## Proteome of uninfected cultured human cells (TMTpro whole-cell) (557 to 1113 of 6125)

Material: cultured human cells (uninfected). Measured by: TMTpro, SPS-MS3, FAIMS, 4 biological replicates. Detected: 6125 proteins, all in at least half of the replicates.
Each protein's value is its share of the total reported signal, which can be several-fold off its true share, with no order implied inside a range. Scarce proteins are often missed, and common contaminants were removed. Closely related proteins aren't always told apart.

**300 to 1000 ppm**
- ACADVL (Very long-chain specific acyl-CoA dehydrogenase, mitochondrial)
- ACOT13 (Acyl-coenzyme A thioesterase 13)
- ACOT9 (Acyl-coenzyme A thioesterase 9, mitochondrial)
- ACSL3 (Fatty acid CoA ligase Acsl3)
- ACTR2 (Actin-related protein 2)
- ADSS2 (Adenylosuccinate synthetase isozyme 2)
- AFG3L2 (Mitochondrial inner membrane m-AAA protease component AFG3L2)
- AHNAK2 (Protein AHNAK2)
- ALDH1B1 (Aldehyde dehydrogenase X, mitochondrial)
- ALDH7A1 (Alpha-aminoadipic semialdehyde dehydrogenase)
- ANP32A (Acidic leucine-rich nuclear phosphoprotein 32 family member A)
- ANXA1 (Annexin A1)
- ANXA6 (Annexin A6)
- ARID2 (AT-rich interactive domain-containing protein 2)
- ASPH (Aspartyl/asparaginyl beta-hydroxylase)
- ATP6V1A (V-type proton ATPase catalytic subunit A)
- ATXN2L (Ataxin-2-like protein)
- BCAS2 (Pre-mRNA-splicing factor SPF27)
- BPTF (Nucleosome-remodeling factor subunit BPTF)
- BSG (Basigin)
- CALM3/CALM2/CALM1 (Calmodulin-3)
- CBX5 (Chromobox protein homolog 5)
- CCAR1 (Cell division cycle and apoptosis regulator protein 1)
- CCDC124 (Coiled-coil domain-containing protein 124)
- CDC37 (Hsp90 co-chaperone Cdc37)
- CHCHD3 (MICOS complex subunit MIC19)
- CHD1 (Chromodomain-helicase-DNA-binding protein 1)
- CHERP (Calcium homeostasis endoplasmic reticulum protein)
- CLIP1 (CAP-Gly domain-containing linker protein 1)
- CLPB (Mitochondrial disaggregase)
- CLPX (ATP-dependent clpX-like chaperone, mitochondrial)
- COA7 (Cytochrome c oxidase assembly factor 7)
- COX4I1 (Cytochrome c oxidase subunit 4 isoform 1, mitochondrial)
- CSDE1 (Cold shock domain-containing protein E1)
- CTNND1 (Catenin delta-1)
- CUL4A (Cullin-4A)
- DAB2 (Disabled homolog 2)
- DDB1 (DNA damage-binding protein 1)
- DDX1 (ATP-dependent RNA helicase DDX1)
- DDX19A (ATP-dependent RNA helicase DDX19A)
- DDX50 (ATP-dependent RNA helicase DDX50)
- DIAPH1 (Protein diaphanous homolog 1)
- DTYMK (Thymidylate kinase)
- DUT (Deoxyuridine 5'-triphosphate nucleotidohydrolase, mitochondrial)
- ECHS1 (Enoyl-CoA hydratase, mitochondrial)
- EFHD2 (EF-hand domain-containing protein D2)
- EIF1AX/EIF1AY (Eukaryotic translation initiation factor 1A, X-chromosomal)
- EIF2S2 (Eukaryotic translation initiation factor 2 subunit 2)
- EIF3B (Eukaryotic translation initiation factor 3 subunit B)
- EIF3C/EIF3CL (Eukaryotic translation initiation factor 3 subunit C)
- EIF3I (Eukaryotic translation initiation factor 3 subunit I)
- EIF5A/EIF5A2/EIF5AL1 (Eukaryotic translation initiation factor 5A-1)
- ESYT1 (Extended synaptotagmin-1)
- FABP5 (Fatty acid-binding protein 5)
- FTL (Ferritin light chain)
- FUS (RNA-binding protein FUS)
- GARS1 (Glycine--tRNA ligase)
- GART (Trifunctional purine biosynthetic protein adenosine-3)
- GATAD2A (Transcriptional repressor p66-alpha)
- GCN1 (Stalled ribosome sensor GCN1)
- GFM1 (Elongation factor G, mitochondrial)
- GLG1 (Golgi apparatus protein 1)
- GLO1 (Lactoylglutathione lyase)
- GMPS (GMP synthase [glutamine-hydrolyzing])
- GNAS/GNAL (Guanine nucleotide-binding protein G(s) subunit alpha isoforms short)
- GNB1 (Guanine nucleotide-binding protein G(I)/G(S)/G(T) subunit beta-1)
- GNL2 (Nucleolar GTP-binding protein 2)
- GOLGA3 (Golgin subfamily A member 3)
- GOLGA4 (Golgin subfamily A member 4)
- GPI (Glucose-6-phosphate isomerase)
- GSPT1 (Eukaryotic peptide chain release factor GTP-binding subunit ERF3A)
- H3-7 (Histone H3-7)
- HK1 (Hexokinase-1)
- HK2 (Hexokinase-2)
- HMGB1/HMGB1P1 (High mobility group protein B1)
- HMGB2 (High mobility group protein B2)
- HP1BP3 (Heterochromatin protein 1-binding protein 3)
- IARS2 (Isoleucine--tRNA ligase, mitochondrial)
- IDH1 (Isocitrate dehydrogenase [NADP] cytoplasmic)
- ILK (Scaffold protein ILK)
- JUP (Junction plakoglobin)
- KIF2C (Kinesin-like protein KIF2C)
- KIF4A (Chromosome-associated kinesin KIF4A)
- KPNB1 (Importin subunit beta-1)
- LAMP1 (Lysosome-associated membrane glycoprotein 1)
- LAP3 (Cytosol aminopeptidase)
- LETM1 (Mitochondrial proton/calcium exchanger protein)
- MCCC2 (Methylcrotonoyl-CoA carboxylase beta chain, mitochondrial)
- MCM4 (DNA replication licensing factor MCM4)
- MRPL14 (Large ribosomal subunit protein uL14m)
- MRPL53 (Large ribosomal subunit protein mL53)
- MRPL9 (Large ribosomal subunit protein bL9m)
- MRPS22 (Small ribosomal subunit protein mS22)
- MRPS23 (Small ribosomal subunit protein mS23)
- MRPS31 (Small ribosomal subunit protein mS31)
- MRPS7 (Small ribosomal subunit protein uS7m)
- MRTO4 (mRNA turnover protein 4 homolog)
- MSH6 (DNA mismatch repair protein Msh6)
- MTA1 (Metastasis-associated protein MTA1)
- MTDH (Protein LYRIC)
- MTREX (Exosome RNA helicase MTR4)
- NAP1L1 (Nucleosome assembly protein 1-like 1)
- NDUFA9 (NADH dehydrogenase [ubiquinone] 1 alpha subcomplex subunit 9, mitochondrial)
- NDUFB10 (NADH dehydrogenase [ubiquinone] 1 beta subcomplex subunit 10)
- NES (Nestin)
- NFS1 (Cysteine desulfurase)
- NKRF (NF-kappa-B-repressing factor)
- NOP53 (Ribosome biogenesis protein NOP53)
- NQO1 (NAD(P)H dehydrogenase [quinone] 1)
- NSUN2 (RNA cytosine C(5)-methyltransferase NSUN2)
- NUCB2 (Nucleobindin-2)
- NUFIP2 (FMR1-interacting protein NUFIP2)
- NUP93 (Nuclear pore complex protein Nup93)
- NVL (Nuclear valosin-containing protein-like)
- NXF1 (Nuclear RNA export factor 1)
- OAT (Ornithine aminotransferase, mitochondrial)
- OLA1 (Obg-like ATPase 1)
- OPA1 (Dynamin-like GTPase OPA1, mitochondrial)
- P3H1 (Prolyl 3-hydroxylase 1)
- P4HA1 (Prolyl 4-hydroxylase subunit alpha-1)
- PAF1 (RNA polymerase II-associated factor 1 homolog)
- PAICS (Bifunctional phosphoribosylaminoimidazole carboxylase/phosphoribosylaminoimidazole succinocarboxamide synthetase)
- PARK7 (Parkinson disease protein 7)
- PC (Pyruvate carboxylase, mitochondrial)
- PDLIM7 (PDZ and LIM domain protein 7)
- PEBP1 (Phosphatidylethanolamine-binding protein 1)
- PFDN6 (Prefoldin subunit 6)
- PFKP (ATP-dependent 6-phosphofructokinase, platelet type)
- PGD (6-phosphogluconate dehydrogenase, decarboxylating)
- PGRMC1 (Membrane-associated progesterone receptor component 1)
- PHF3 (PHD finger protein 3)
- PHIP (PH-interacting protein)
- POLDIP3 (Polymerase delta-interacting protein 3)
- POLR1E (DNA-directed RNA polymerase I subunit RPA49)
- POLR2E (DNA-directed RNA polymerases I, II, and III subunit RPABC1)
- PPIF (Peptidyl-prolyl cis-trans isomerase F, mitochondrial)
- PPME1 (Protein phosphatase methylesterase 1)
- PRDX6 (Peroxiredoxin-6)
- PRPF3 (U4/U6 small nuclear ribonucleoprotein Prp3)
- PRPF31 (U4/U6 small nuclear ribonucleoprotein Prp31)
- PRPF4 (U4/U6 small nuclear ribonucleoprotein Prp4)
- PRPF40A (Pre-mRNA-processing factor 40 homolog A)
- PSMC1 (26S proteasome regulatory subunit 4)
- PSMD3 (26S proteasome non-ATPase regulatory subunit 3)
- PSMD4 (26S proteasome non-ATPase regulatory subunit 4)
- PSMD9 (26S proteasome non-ATPase regulatory subunit 9)
- PSME1 (Proteasome activator complex subunit 1)
- PTGES2 (Prostaglandin E synthase 2)
- RAE1 (mRNA export factor RAE1)
- RAP1B/RAP1A/RAP1BL (Ras-related protein Rap-1b)
- RBM19 (Probable RNA-binding protein 19)
- RBM25 (RNA-binding protein 25)
- RBM26 (RNA-binding protein 26)
- RBM3 (RNA-binding protein 3)
- RCN1 (Reticulocalbin-1)
- RCN2 (Reticulocalbin-2)
- RFC4 (Replication factor C subunit 4)
- RPL15 (Large ribosomal subunit protein eL15)
- RPL22 (Large ribosomal subunit protein eL22)
- RPL24 (Large ribosomal subunit protein eL24)
- RPL26 (Large ribosomal subunit protein uL24)
- RPL36 (Large ribosomal subunit protein eL36)
- RPS21 (Small ribosomal subunit protein eS21)
- RPS29 (Small ribosomal subunit protein uS14)
- RRP12 (RRP12-like protein)
- RRP1B (Ribosomal RNA processing protein 1 homolog B)
- RRS1 (Ribosome biogenesis regulatory protein homolog)
- S100A6 (Protein S100-A6)
- SCFD1 (Sec1 family domain-containing protein 1)
- SDF4 (45 kDa calcium-binding protein)
- SEC22B (Vesicle-trafficking protein SEC22b)
- SEPTIN2 (Septin-2)
- SEPTIN7 (Septin-7)
- SERBP1 (SERPINE1 mRNA-binding protein 1)
- SF1 (Splicing factor 1)
- SF3A3 (Splicing factor 3A subunit 3)
- SFN (14-3-3 protein sigma)
- SFXN1 (Sideroflexin-1)
- SLC1A5 (Neutral amino acid transporter B(0))
- SLC25A6 (ADP/ATP translocase 3)
- SMARCE1 (SWI/SNF-related matrix-associated actin-dependent regulator of chromatin subfamily E member 1)
- SNRNP40 (U5 small nuclear ribonucleoprotein 40 kDa protein)
- SNRPB2 (U2 small nuclear ribonucleoprotein B'')
- SNRPD1 (Small nuclear ribonucleoprotein Sm D1)
- SPEN (Msx2-interacting protein)
- SRP14 (Signal recognition particle 14 kDa protein)
- SRP9 (Signal recognition particle 9 kDa protein)
- SSB (Lupus La protein)
- SSBP1 (Single-stranded DNA-binding protein, mitochondrial)
- STMN1 (Stathmin)
- STRAP (Serine-threonine kinase receptor-associated protein)
- STUB1 (E3 ubiquitin-protein ligase CHIP)
- SUCLG2 (Succinate--CoA ligase [GDP-forming] subunit beta, mitochondrial)
- SUMO2/SUMO3/SUMO4 (Small ubiquitin-related modifier 2)
- SURF6 (Surfeit locus protein 6)
- TALDO1 (Transaldolase)
- TBCA (Tubulin-specific chaperone A)
- TIAL1 (Nucleolysin TIAR)
- TIMM44 (Mitochondrial import inner membrane translocase subunit TIM44)
- TMED10 (Transmembrane emp24 domain-containing protein 10)
- TP53BP1 (TP53-binding protein 1)
- TPM1 (Tropomyosin 1)
- TRA2B (Transformer-2 protein homolog beta)
- TRMT10C (tRNA methyltransferase 10 homolog C)
- TSR1 (Pre-rRNA-processing protein TSR1 homolog)
- U2AF2 (Splicing factor U2AF 65 kDa subunit)
- UBA2 (SUMO-activating enzyme subunit 2)
- UBTF (Nucleolar transcription factor 1)
- UFL1 (E3 UFM1-protein ligase 1)
- UGGT1 (UDP-glucose:glycoprotein glucosyltransferase 1)
- USP36 (Ubiquitin carboxyl-terminal hydrolase 36)
- VARS1 (Valine--tRNA ligase)
- XRN2 (5'-3' exoribonuclease 2)
- YBX1 (Y-box-binding protein 1)
- YME1L1 (ATP-dependent zinc metalloprotease YME1L1)
- ZC3H14 (Zinc finger CCCH domain-containing protein 14)
- ZNF326 (DBIRD complex subunit ZNF326)

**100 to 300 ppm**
- ACAA1 (3-ketoacyl-CoA thiolase, peroxisomal)
- ACAA2 (3-ketoacyl-CoA thiolase, mitochondrial)
- ACAT2 (Acetyl-CoA acetyltransferase, cytosolic)
- ACOT2/ACOT1 (Acyl-coenzyme A thioesterase 2, mitochondrial)
- ADSL (Adenylosuccinate lyase)
- AIP (AH receptor-interacting protein)
- AKAP12 (A-kinase anchor protein 12)
- AKAP8 (A-kinase anchor protein 8)
- AKR1B1 (Aldo-keto reductase family 1 member B1)
- ALDH2 (Aldehyde dehydrogenase, mitochondrial)
- ALDH5A1 (Succinate-semialdehyde dehydrogenase, mitochondrial)
- ALDH9A1 (4-trimethylaminobutyraldehyde dehydrogenase)
- ANKLE2 (Ankyrin repeat and LEM domain-containing protein 2)
- ANLN (Anillin)
- AP2A1 (AP-2 complex subunit alpha-1)
- AP2M1 (AP-2 complex subunit mu)
- APEX1 (DNA repair nuclease/redox regulator APEX1)
- ARID1A (AT-rich interactive domain-containing protein 1A)
- ATAD2 (ATPase family AAA domain-containing protein 2)
- ATIC (Bifunctional purine biosynthesis protein ATIC)
- B2M (Beta-2-microglobulin)
- B4DLN1 (Mitochondrial dicarboxylate carrier)
- BAZ1A (Bromodomain adjacent to zinc finger domain protein 1A)
- BCAP31 (B-cell receptor-associated protein 31)
- BOD1L1 (Biorientation of chromosomes in cell division protein 1-like 1)
- BOP1 (Ribosome biogenesis protein BOP1)
- BRD4 (Bromodomain-containing protein 4)
- BUD31 (Protein BUD31 homolog)
- BZW1 (eIF5-mimic protein 2)
- C11orf98 (Uncharacterized protein C11orf98)
- CACYBP (Calcyclin-binding protein)
- CD55 (Complement decay-accelerating factor)
- CDC42 (Cell division control protein 42 homolog)
- CDCA2 (Cell division cycle associated 2)
- CDK11B (Cyclin-dependent kinase 11B)
- CDKN2A (Cyclin-dependent kinase inhibitor 2A)
- CELF1 (CUGBP Elav-like family member 1)
- CFL2 (Cofilin-2)
- CHAF1A (Chromatin assembly factor 1 subunit A)
- CHCHD2 (Coiled-coil-helix-coiled-coil-helix domain-containing protein 2)
- CHD3 (Chromodomain-helicase-DNA-binding protein 3)
- CHORDC1 (Cysteine and histidine-rich domain-containing protein 1)
- CHTOP (Chromatin target of PRMT1 protein)
- CIT (Citron Rho-interacting kinase)
- CLTA (Clathrin light chain A)
- CLU (Clusterin)
- CMPK1 (UMP-CMP kinase)
- CNP (2',3'-cyclic-nucleotide 3'-phosphodiesterase)
- CNPY2 (Protein canopy homolog 2)
- COA3 (Cytochrome c oxidase assembly factor 3 homolog, mitochondrial)
- COL5A1 (Collagen alpha-1(V) chain)
- COLGALT1 (Procollagen galactosyltransferase 1)
- COPS4 (COP9 signalosome complex subunit 4)
- COX6C (Cytochrome c oxidase subunit 6C)
- CSE1L (Exportin-2)
- CSTF2T (Cleavage stimulation factor subunit 2 tau variant)
- CSTF3 (Cleavage stimulation factor subunit 3)
- CTNNBL1 (Beta-catenin-like protein 1)
- CTSD (Cathepsin D)
- CUX1 (Homeobox protein cut-like 1)
- CYC1 (Cytochrome c1, heme protein, mitochondrial)
- DARS1 (Aspartate--tRNA ligase, cytoplasmic)
- DARS2 (Aspartate--tRNA ligase, mitochondrial)
- DCTN1 (Dynactin subunit 1)
- DCTN2 (Dynactin subunit 2)
- DDOST (Dolichyl-diphosphooligosaccharide--protein glycosyltransferase 48 kDa subunit)
- DHX38 (Pre-mRNA-splicing factor ATP-dependent RNA helicase PRP16)
- DIABLO (Diablo IAP-binding mitochondrial protein)
- DLST (Dihydrolipoyllysine-residue succinyltransferase component of 2-oxoglutarate dehydrogenase complex, mitochondrial)
- DMAP1 (DNA methyltransferase 1-associated protein 1)
- DNAJA1 (DnaJ homolog subfamily A member 1)
- DNAJB4 (DnaJ homolog subfamily B member 4)
- DNAJC10 (DnaJ homolog subfamily C member 10)
- DNAJC7 (DnaJ homolog subfamily C member 7)
- DNAJC9 (DnaJ homolog subfamily C member 9)
- DNTTIP2 (Deoxynucleotidyltransferase terminal-interacting protein 2)
- DRG1 (Developmentally-regulated GTP-binding protein 1)
- DSTN (Destrin)
- EBNA1BP2 (Probable rRNA-processing protein EBP2)
- EDC4 (Enhancer of mRNA-decapping protein 4)
- EEA1 (Early endosome antigen 1)
- EGFR (Epidermal growth factor receptor)
- EIF3E (Eukaryotic translation initiation factor 3 subunit E)
- EIF5 (Eukaryotic translation initiation factor 5)
- EIF5B (Eukaryotic translation initiation factor 5B)
- ELAC2 (Zinc phosphodiesterase ELAC protein 2)
- EMD (Emerin)
- EP400 (E1A-binding protein p400)
- ESD (S-formylglutathione hydrolase)
- EXOSC9 (Exosome complex component RRP45)
- FAM50A (Protein FAM50A)
- FARSB (Phenylalanine--tRNA ligase beta subunit)
- FHL2 (Four and a half LIM domains protein 2)
- FIP1L1 (Pre-mRNA 3'-end-processing factor FIP1)
- FNDC3A (Fibronectin type-III domain-containing protein 3A)
- FTH1 (Ferritin heavy chain)
- FXR1 (RNA-binding protein FXR1)
- GADD45GIP1 (Large ribosomal subunit protein mL64)
- GATAD2B (Transcriptional repressor p66-beta)
- GATD3 (Glutamine amidotransferase-like class 1 domain-containing protein 3, mitochondrial)
- GLRX3 (Glutaredoxin-3)
- GNB2 (Guanine nucleotide-binding protein G(I)/G(S)/G(T) subunit beta-2)
- GPD2 (Glycerol-3-phosphate dehydrogenase, mitochondrial)
- GSR (Glutathione reductase, mitochondrial)
- GTF3C1 (General transcription factor 3C polypeptide 1)
- H1-10 (Histone H1.10)
- H2AZ2/H2AZ1 (Histone H2A.V)
- HARS1 (Histidine--tRNA ligase, cytoplasmic)
- HARS2 (Histidine--tRNA ligase, mitochondrial)
- HEXB (Beta-hexosaminidase subunit beta)
- HLA-B (HLA class I histocompatibility antigen, B alpha chain)
- HMGCS1 (Hydroxymethylglutaryl-CoA synthase, cytoplasmic)
- HPRT1 (Hypoxanthine-guanine phosphoribosyltransferase)
- HSD17B10 (3-hydroxyacyl-CoA dehydrogenase type-2)
- HSP90AB2P (Putative heat shock protein HSP 90-beta 2)
- HSPA4L (Heat shock 70 kDa protein 4L)
- HTATIP2 (Protein HTATIP2)
- IDH3B (Isocitrate dehydrogenase [NAD] subunit beta, mitochondrial)
- IFI30 (Gamma-interferon-inducible lysosomal thiol reductase)
- IGF2BP3 (Insulin-like growth factor 2 mRNA-binding protein 3)
- IK (Protein Red)
- IKBIP (Inhibitor of nuclear factor kappa-B kinase-interacting protein)
- ILF2 (Interleukin enhancer-binding factor 2)
- ITGAV (Integrin alpha-V)
- KARS1 (Lysine--tRNA ligase)
- KDM1A (Lysine-specific histone demethylase 1A)
- KDM2A (Lysine-specific demethylase 2A)
- KDM3B (Lysine-specific demethylase 3B)
- KGD4 (Alpha-ketoglutarate dehydrogenase component 4)
- KIF14 (Kinesin-like protein KIF14)
- KIF20A (Kinesin-like protein KIF20A)
- KLC1 (Kinesin light chain 1)
- KLC2 (Kinesin light chain 2)
- KPNA2 (Importin subunit alpha-1)
- LARP4 (La-related protein 4)
- LARS2 (Leucine--tRNA ligase, mitochondrial)
- LGALS3 (Galectin-3)
- LIMCH1 (LIM and calponin homology domains-containing protein 1)
- LTA4H (Leukotriene A-4 hydrolase)
- LUZP1 (Leucine zipper protein 1)
- MAN2B1 (Lysosomal alpha-mannosidase)
- MANF (Mesencephalic astrocyte-derived neurotrophic factor)
- MAPRE1 (Microtubule-associated protein RP/EB family member 1)
- MARS1 (Methionine--tRNA ligase, cytoplasmic)
- MAT2A (S-adenosylmethionine synthase isoform type-2)
- MBD3 (Methyl-CpG binding domain protein 3)
- MCAM (Cell surface glycoprotein MUC18)
- MDC1 (Mediator of DNA damage checkpoint protein 1)
- MDN1 (Midasin)
- MIA3 (Transport and Golgi organization protein 1 homolog)
- MMUT (Methylmalonyl-CoA mutase, mitochondrial)
- MPHOSPH10 (U3 small nucleolar ribonucleoprotein protein MPP10)
- MRE11 (Double-strand break repair protein MRE11)
- MRPL2 (Large ribosomal subunit protein uL2m)
- MRPL43 (Large ribosomal subunit protein mL43)
- MRPL44 (Large ribosomal subunit protein mL44)
- MRPL47 (Large ribosomal subunit protein uL29m)
- MRPL51 (Large ribosomal subunit protein mL51)
- MRPS34 (Small ribosomal subunit protein mS34)
- MRRF (Ribosome-recycling factor, mitochondrial)
- MSH2 (DNA mismatch repair protein Msh2)
- MYDGF (Myeloid-derived growth factor)
- NAA15 (N-alpha-acetyltransferase 15, NatA auxiliary subunit)
- NAP1L4 (Nucleosome assembly protein 1-like 4)
- NARS1 (Asparagine--tRNA ligase, cytoplasmic)
- NBN (Nibrin)
- NCAPD2 (Condensin complex subunit 1)
- NCAPH (Condensin complex subunit 2)
- NCOA5 (Nuclear receptor coactivator 5)
- NCOR1 (Nuclear receptor corepressor 1)
- NCOR2 (Nuclear receptor corepressor 2)
- NDUFA10 (NADH dehydrogenase [ubiquinone] 1 alpha subcomplex subunit 10, mitochondrial)
- NDUFAF4 (NADH dehydrogenase [ubiquinone] 1 alpha subcomplex assembly factor 4)
- NDUFS2 (NADH dehydrogenase [ubiquinone] iron-sulfur protein 2, mitochondrial)
- NDUFV1 (NADH dehydrogenase [ubiquinone] flavoprotein 1, mitochondrial)
- NDUFV2 (NADH dehydrogenase [ubiquinone] flavoprotein 2, mitochondrial)
- NENF (Neudesin)
- NHS (Actin remodeling regulator NHS)
- NIPSNAP2 (Protein NipSnap homolog 2)
- NOL12 (Nucleolar protein 12)
- NOL8 (Nucleolar protein 8)
- NOP14 (Nucleolar protein 14)
- NOSIP (Nitric oxide synthase-interacting protein)
- NPC2 (NPC intracellular cholesterol transporter 2)
- NPEPPS (Puromycin-sensitive aminopeptidase)
- NUDT21 (Cleavage and polyadenylation specificity factor subunit 5)
- NUDT5 (ADP-sugar pyrophosphatase)
- NUP133 (Nuclear pore complex protein Nup133)
- NUP205 (Nuclear pore complex protein Nup205)
- NUP214 (Nuclear pore complex protein Nup214)
- NUP54 (Nucleoporin p54)
- OGDH (2-oxoglutarate dehydrogenase complex component E1)
- OGT (UDP-N-acetylglucosamine--peptide N-acetylglucosaminyltransferase 110 kDa subunit)
- OSBP (Oxysterol-binding protein 1)
- PAM16 (Mitochondrial import inner membrane translocase subunit TIM16)
- PBK (Lymphokine-activated killer T-cell-originated protein kinase)
- PCK2 (Phosphoenolpyruvate carboxykinase [GTP], mitochondrial)
- PCM1 (Pericentriolar material 1 protein)
- PCMT1 (Protein-L-isoaspartate(D-aspartate) O-methyltransferase)
- PDCD5 (Programmed cell death protein 5)
- PDHX (Pyruvate dehydrogenase protein X component, mitochondrial)
- PDIA6 (Protein disulfide-isomerase A6)
- PDS5A (Sister chromatid cohesion protein PDS5 homolog A)
- PFKM (ATP-dependent 6-phosphofructokinase, muscle type)
- PGAM5 (Serine/threonine-protein phosphatase PGAM5, mitochondrial)
- PHPT1 (14 kDa phosphohistidine phosphatase)
- PITRM1 (Presequence protease, mitochondrial)
- PLOD2 (Procollagen-lysine,2-oxoglutarate 5-dioxygenase 2)
- PLS3 (Plastin-3)
- PLXNB2 (Plexin-B2)
- PMPCB (Mitochondrial-processing peptidase subunit beta)
- POFUT1 (GDP-fucose protein O-fucosyltransferase 1)
- POLE3 (DNA polymerase epsilon subunit 3)
- POLRMT (DNA-directed RNA polymerase, mitochondrial)
- POP1 (Ribonucleases P/MRP protein subunit POP1)
- POR (NADPH--cytochrome P450 reductase)
- PPA1 (Inorganic pyrophosphatase)
- PPA2 (Inorganic pyrophosphatase 2, mitochondrial)
- PPHLN1 (Periphilin-1)
- PPIG (Peptidyl-prolyl cis-trans isomerase G)
- PPIL1 (Peptidyl-prolyl cis-trans isomerase-like 1)
- PPM1G (Protein phosphatase 1G)
- PPP1R10 (Serine/threonine-protein phosphatase 1 regulatory subunit 10)
- PRKAR1A (cAMP-dependent protein kinase type I-alpha regulatory subunit)
- PRKAR2A (cAMP-dependent protein kinase type II-alpha regulatory subunit)
- PRP4K (Serine/threonine-protein kinase PRP4 homolog)
- PRRC1 (Protein PRRC1)
- PRRC2A (Protein PRRC2A)
- PSMA5 (Proteasome subunit alpha type-5)
- PSMB1 (Proteasome subunit beta type-1)
- PSMB5 (Proteasome subunit beta type-5)
- PSMB7 (Proteasome subunit beta type-7)
- PSMC4 (26S proteasome regulatory subunit 6B)
- PSMC5 (26S proteasome regulatory subunit 8)
- PSMD1 (26S proteasome non-ATPase regulatory subunit 1)
- PSMD2 (26S proteasome non-ATPase regulatory subunit 2)
- PTPN1 (Tyrosine-protein phosphatase non-receptor type 1)
- PTRH2 (Peptidyl-tRNA hydrolase 2, mitochondrial)
- PXDN (Peroxidasin homolog)
- PYCR1 (Pyrroline-5-carboxylate reductase 1, mitochondrial)
- QARS1 (Glutamine--tRNA ligase)
- QKI (KH domain-containing RNA-binding protein QKI)
- RAB11B/RAB11A (Ras-related protein Rab-11B)
- RACGAP1 (Rac GTPase-activating protein 1)
- RAI14 (Ankycorbin)
- RBM10 (RNA-binding protein 10)
- RBM15 (RNA-binding protein 15)
- RBM22 (Pre-mRNA-splicing factor RBM22)
- RCC2 (Protein RCC2)
- RCN3 (Reticulocalbin-3)
- RCOR1 (REST corepressor 1)
- RFC1 (Replication factor C subunit 1)
- RFC2 (Replication factor C subunit 2)
- RNF40 (E3 ubiquitin-protein ligase BRE1B)
- RNPS1 (RNA-binding protein with serine-rich domain 1)
- ROBO1 (Roundabout homolog 1)
- RPF2 (Ribosome production factor 2 homolog)
- RPL13 (Large ribosomal subunit protein eL13)
- RPL36A (Large ribosomal subunit protein eL42)
- RPL38 (Large ribosomal subunit protein eL38)
- RPL8 (Large ribosomal subunit protein uL2)
- RPLP2 (Large ribosomal subunit protein P2)
- RPS23 (Small ribosomal subunit protein uS12)
- RPS24 (Small ribosomal subunit protein eS24)
- RRM1 (Ribonucleoside-diphosphate reductase large subunit)
- SAFB2 (Scaffold attachment factor B2)
- SARS2 (Serine--tRNA ligase, mitochondrial)
- SART3 (Spliceosome associated factor 3, U4/U6 recycling protein)
- SCAF11 (Protein SCAF11)
- SCAF8 (SR-related and CTD-associated factor 8)
- SCRIB (Protein scribble homolog)
- SDAD1 (Protein SDA1 homolog)
- SDHB (Succinate dehydrogenase [ubiquinone] iron-sulfur subunit, mitochondrial)
- SEC16A (Protein transport protein Sec16A)
- SEC31A (Protein transport protein Sec31A)
- SEPTIN11 (Septin-11)
- SF3A2 (Splicing factor 3A subunit 2)
- SGTA (Small glutamine-rich tetratricopeptide repeat-containing protein alpha)
- SIN3A (Paired amphipathic helix protein Sin3a)
- SLC25A24 (Mitochondrial adenyl nucleotide antiporter SLC25A24)
- SMARCA1 (SWI/SNF-related matrix-associated actin-dependent regulator of chromatin subfamily A member 1)
- SMARCC2 (SWI/SNF complex subunit SMARCC2)
- SMU1 (WD40 repeat-containing protein SMU1)
- SNRPA1 (U2 small nuclear ribonucleoprotein A')
- SNRPF (Small nuclear ribonucleoprotein F)
- SNX1 (Sorting nexin-1)
- SNX2 (Sorting nexin-2)
- SNX6 (Sorting nexin-6)
- SOD1 (Superoxide dismutase [Cu-Zn])
- SORBS2 (Sorbin and SH3 domain-containing protein 2)
- SPECC1 (Cytospin-B)
- SRPRA (Signal recognition particle receptor subunit alpha)
- SRSF10 (Serine/arginine-rich splicing factor 10)
- SRSF2 (Serine/arginine-rich splicing factor 2)
- SRSF3 (Serine/arginine-rich splicing factor 3)
- SRSF7 (Serine/arginine-rich splicing factor 7)
- SSR4 (Translocon-associated protein subunit delta)
- STOML2 (Stomatin-like protein 2, mitochondrial)
- STXBP3 (Syntaxin-binding protein 3)
- SYNM (Synemin)
- TACC1 (Transforming acidic coiled-coil-containing protein 1)
- TBL2 (Transducin beta-like protein 2)
- TECR (Very-long-chain enoyl-CoA reductase)
- THOC1 (THO complex subunit 1)
- THOC2 (THO complex subunit 2)
- THOC5 (THO complex subunit 5)
- TIMM13 (Mitochondrial import inner membrane translocase subunit Tim13)
- TIMM50 (Mitochondrial import inner membrane translocase subunit TIM50)
- TJP1 (Tight junction protein 1)
- TNKS1BP1 (182 kDa tankyrase-1-binding protein)
- TOMM40 (Mitochondrial import receptor subunit TOM40 homolog)
- TPD52L2 (Tumor protein D54)
- TSFM (Elongation factor Ts, mitochondrial)
- TTC9C (Tetratricopeptide repeat protein 9C)
- TWF1 (Twinfilin-1)
- TXLNA (Alpha-taxilin)
- TXNDC12 (Thioredoxin domain-containing protein 12)
- U2SURP (U2 snRNP-associated SURP motif-containing protein)
- UBAP2L (Ubiquitin-associated protein 2-like)
- UBE2L3 (Ubiquitin-conjugating enzyme E2 L3)
- UBE2M (NEDD8-conjugating enzyme Ubc12)
- UGDH (UDP-glucose 6-dehydrogenase)
- UQCRFS1/UQCRFS1P1 (Cytochrome b-c1 complex subunit Rieske, mitochondrial)
- USO1 (General vesicular transport factor p115)
- USP39 (Ubiquitin carboxyl-terminal hydrolase 39)
- USP5 (Ubiquitin carboxyl-terminal hydrolase 5)
- USP7 (Ubiquitin carboxyl-terminal hydrolase 7)
- UTP11 (Probable U3 small nucleolar RNA-associated protein 11)
- UTP20 (Small subunit processome component 20 homolog)
- VAPA (Vesicle-associated membrane protein-associated protein A)
- VASP (Vasodilator-stimulated phosphoprotein)
- VBP1 (Prefoldin subunit 3)
- WDHD1 (WD repeat and HMG-box DNA-binding protein 1)
- WDR5 (WD repeat-containing protein 5)
- WDR74 (WD repeat-containing protein 74)
- WIZ (Protein Wiz)
- XPO1 (Exportin-1)
- YWHAB (14-3-3 protein beta/alpha)
- ZC3H15 (Zinc finger CCCH domain-containing protein 15)
- ZC3HAV1 (Zinc finger CCCH-type antiviral protein 1)